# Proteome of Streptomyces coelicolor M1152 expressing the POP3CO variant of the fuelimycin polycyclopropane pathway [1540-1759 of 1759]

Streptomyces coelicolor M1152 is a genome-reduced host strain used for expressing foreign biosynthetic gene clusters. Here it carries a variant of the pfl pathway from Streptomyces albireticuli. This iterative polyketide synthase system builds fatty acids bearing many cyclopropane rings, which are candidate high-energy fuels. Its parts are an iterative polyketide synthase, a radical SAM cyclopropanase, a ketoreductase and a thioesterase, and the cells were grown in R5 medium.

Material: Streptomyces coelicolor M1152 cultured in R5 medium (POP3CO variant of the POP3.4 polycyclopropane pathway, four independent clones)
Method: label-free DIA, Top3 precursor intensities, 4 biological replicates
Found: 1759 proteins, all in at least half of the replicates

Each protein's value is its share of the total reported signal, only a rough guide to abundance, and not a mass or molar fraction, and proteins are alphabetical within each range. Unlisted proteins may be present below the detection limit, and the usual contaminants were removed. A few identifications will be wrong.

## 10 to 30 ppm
(R)-citramalate synthase (cimA); Dephospho-CoA kinase (coaE); D-alanine--D-alanine ligase (ddl); Peptide deformylase 1 (def1); Imidazole glycerol phosphate synthase subunit HisF (hisF); Heat-inducible transcription repressor HrcA (hrcA); Isopentenyl-diphosphate Delta-isomerase (idi); Tryptophan 2,3-dioxygenase (kynA); Lon protease (lon); N-acetylmuramic acid 6-phosphate etherase (murQ); Probable nicotinate-nucleotide adenylyltransferase (nadD); NADH-quinone oxidoreductase subunit N (nuoN); N utilization substance protein B homolog (nusB); Serine/threonine-protein kinase PkaB (pkaB); RNA polymerase-binding protein RbpA (rbpA); DNA replication and repair protein RecF (recF); GTP pyrophosphokinase (relA); GTP cyclohydrolase-2 (ribA); Putative xylosidase/arabinosidase (SCO0118); Putative oxidoreductase (Putative secreted protein) (SCO0229); Putative tetR-family transcriptional regulator (SCO0310); Putative secreted protein (SCO0335); Putative hydrolase (SCO0427).
Uncharacterized protein (SCO0468); Putative monooxygenase (SCO0486); Methionyl-tRNA formyltransferase (SCO0499); Putative large, multifunctional secreted protein (SCO0505); Possible gluconolactonase (SCO0524); Putative transcriptional regulator (SCO0582); Putative secreted protein (SCO0628); Anti-sigma factor antagonist (SCO0781); Uncharacterized protein (SCO0909); Putative lipoprotein (SCO0996); Putative sugar kinase (SCO1077); Putative acetyltransferase (SCO1091); Putative hydrolase (SCO1103); Putative oxidoreductase (SCO1132); Putative ABC transporter transmembrane subunit (SCO1147); Putative oxidoreductase (SCO1335); Putative secreted protein (SCO1374); Putative uracyl permease (SCO1450); Uncharacterized protein (SCO1467); Uncharacterized protein (SCO1469); Putative uroporphyrin-III methyltransferase (SCO1553); Putative chorismate mutase (SCO1762); Uncharacterized protein (SCO1789).
Uncharacterized protein (SCO1799); Putative ABC transporter ATP binding protein (SCO1840); Putative acetyltransferase (SCO1873); Putative lyase (SCO1893); Putative ABC transporter, ATP-binding subunit (SCO1928); Uncharacterized protein (SCO2062); Putative secreted alkaline phosphatase (SCO2068); Putative eukaryotic-type serine/threonine protein kinase (SCO2110); Putative glycosyl transferase (SCO2132); Uncharacterized protein (SCO2204); Uncharacterized protein (SCO2250); KHG/KDPG aldolase (SCO2298); Putative methyltransferase (SCO2317); Putative integral membrane protein (SCO2366); Putative integral membrane protein (SCO2624); Putative resistance protein (SCO2641); Uncharacterized protein (SCO2669); Uncharacterized protein (SCO2676); Putative membrane protein (SCO2689); Uncharacterized protein (SCO2768); Acyl CoA thioesterase II (SCO2773); Uncharacterized protein (SCO2787); Alkyl hydroperoxide reductase AhpD (SCO2885).
Putative secreted protein (SCO2892); Putative PTS transmembrane component (SCO2907); Putative membrane protein (SCO2923); Putative oxidoreductase (SCO2942); Uncharacterized protein (SCO3041); Putative cytochrome P450 hydroxylase (SCO3099); Putative membrane protein (SCO3159); Putative tetR-family transcriptional regulator (SCO3167); Uncharacterized protein (SCO3187); KorSA, regulatory protein (SCO3259); Putative oxidoreductase (SCO3296); Putative exporter (SCO3366); Putative L-allo-threonine aldolase (SCO3385); Uncharacterized protein (SCO3433); Putative anti-sigma factor (SCO3548); Uncharacterized protein (SCO3575); Putative transpeptidase (SCO3580); Putative nucleoside hydrolase (SCO3779); Uncharacterized protein (SCO3939); Putative integral membrane protein (SCO3964); Putative TetR-family transcriptional regulator (SCO3979); Possible secreted peptidase (SCO4082); ATP-dependent RNA helicase (SCO4096).
Uncharacterized protein (SCO4136); Putative membrane protein (SCO4200); Uncharacterized protein (SCO4222); Putative aminoglycoside phosphotransferase (SCO4264); N-acetylglucosamine-6-phosphate deacetylase (SCO4284); Putative regulatory protein (SCO4313); Putative integral membrane ATPase (SCO4332); Putative acetyltransferase (SCO4389); Uncharacterized protein (SCO4402); Putative transcriptional regulator (SCO4454); Putative cytochrome biogenesis related protein (SCO4475); Probable aromatic acid decarboxylase (SCO4492); Putative acetyltransferase (SCO4496); Uncharacterized protein (SCO4543); Uncharacterized protein (SCO4803); Phosphoribosylglycinamide formyltransferase (SCO4813); Uncharacterized protein (SCO4899); Putative bifunctional protein (SCO4911); Putative aminotransferase (SCO4984); Uncharacterized protein (SCO4990); Short-chain oxidoreductase (SCO5097); Uncharacterized protein (SCO5104); Putative membrane protein (SCO5128).
Hydrogen peroxide sensitive repressor (SCO5206); Uncharacterized protein (SCO5256); Putative ATP/GTP binding protein (SCO5275); Putative ABC transporter ATP-binding subunit (SCO5393); Cholesterol esterase (SCO5420); Uncharacterized protein (SCO5465); Uncharacterized protein (SCO5493); Putative membrane protein (SCO5500); Putative acetyltransferase (SCO5503); Uncharacterized protein (SCO5542); Uncharacterized protein (SCO5613); Putative membrane protein (SCO5741); Putative ATP-dependent DNA helicase (SCO5815); Putative DNA hydrolase with mutT domain (SCO5817); Transcriptional regulator (SCO5847); Uncharacterized protein (SCO5853); Putative DNA-binding protein (SCO5855); Uncharacterized protein (SCO5873); Esterase (SCO6108); Pyruvate dehydrogenase (SCO6155); Transcriptional regulator for glyoxylate bypass (SCO6246); Putative two-component system response regulator (SCO6254); Putative sugar kinase (SCO6260).
3-oxoadipate enol-lactone hydrolase/4-carboxymuconolactone decarboxylase (SCO6339); Putative ABC transporter ATP-binding protein (SCO6454); Uncharacterized protein (SCO6492); Conserved DNA-binding protein SC5C7.22c (SCO6537); Putative transcriptional regulator (SCO6565); Putative integral membrane transferase (SCO6752); Transport permease protein (SCO6757); Putative arsenate reductase (SCO6835); Uncharacterized protein (SCO7142); Putative secreted protein (SCO7191); Uncharacterized protein (SCO7213); Uncharacterized protein (SCO7239); Probable long-chain-fatty-acid-CoA ligase (SCO7244); Uncharacterized protein (SCO7304); Putative hydrolase (SCO7359); Uncharacterized protein (SCO7360); Putative ATP/GTP binding protein (SCO7419); Flavohemoprotein (SCO7428); Uncharacterized protein (SCO7465); Putative flavin-binding monooxygenase (SCO7468); Uncharacterized protein (SCO7612); Putative transcriptional regulator (SCO7765); Tryptophan synthase beta chain (trpB).
tRNA pseudouridine synthase A (truA); tRNA pseudouridine synthase B (truB).

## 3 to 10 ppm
Hydrogenobyrinate a,c-diamide synthase (cobB); 3-isopropylmalate dehydratase small subunit (leuD); Methionine import ATP-binding protein MetN (metN); NADH-quinone oxidoreductase subunit H (nuoH); 3-methyl-2-oxobutanoate hydroxymethyltransferase (panB); Pantothenate synthetase (panC); Ribosomal RNA small subunit methyltransferase H (rsmH); Holliday junction ATP-dependent DNA helicase RuvA (ruvA); Uncharacterized protein (SCO0361); Uncharacterized protein (SCO0437); Uncharacterized protein (SCO0460); Putative iron-siderophore ABC-transporter ATP-binding protein (SCO0495); Putative threonine dehydratase (SCO0821); Uncharacterized protein (SCO1361); Putative heat shock protein (Hsp90-family) (SCO1405); Conserved hypothetical Sun-family protein SCL6.29c (SCO1472); Putative methionine synthase (SCO1657).
Putative two component response regulator (SCO1801); Putative zinc-binding dehydrogenase (SCO1901); Putative dioxygenase (SCO1970); Putative branched chain amino acid transport permease (SCO2010); Putative membrane protein (SCO2096); Putative two component system response regulator (SCO2165); Uncharacterized protein (SCO2265); Putative aldo/keto reductase (SCO2377); Putative glycosyl transferase (SCO2589); Riboflavin biosynthesis protein RibD (SCO2688); Putative LacI-family transcriptional regulator (SCO2753); Probable amino acid ABC transporter protein, ATP-binding component (SCO2831); Putative helicase (SCO2863); Putative ABC transporter ATP-binding protein (SCO3089); Uncharacterized protein (SCO3299); Putative glycosyl transferase (SCO3794); Putative membrane protein (SCO3855).
Putative partitioning or sporulation protein (SCO3886); Putative ABC transporter (SCO3947); Putative integral membrane protein (SCO4133); Putative secreted protein (SCO4163); Putative oxidoreductase (SCO4168); Uncharacterized protein (SCO4268); Putative oxidoreductase (SCO4367); Putative dehydrogenase (SCO4971); Acetyltransferase (SCO5251); Putative integral membrane protein (SCO5504); Putative ATP-dependent helicase (SCO5802); Putative acyl-CoA dehydrogenase (SCO5984); Uncharacterized protein (SCO6046); Sulfate adenylyltransferase subunit 1 (SCO6097); Uncharacterized protein (SCO6480); Beta-ketoadipyl-CoA thiolase (SCO6701); Putative polyprenyl synthatase (SCO6763).
Putative tetR-family transcriptional regulatory protein (SCO7518); Putative lacI-family transcriptional regulator (SCO7554); Elongation factor Tu-3 (tuf3).

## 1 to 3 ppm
UPF0246 protein SCO2297 (SCO2297); Putative secreted penicillin-binding protein (SCO3901); RNA polymerase sigma factor (SCO4034).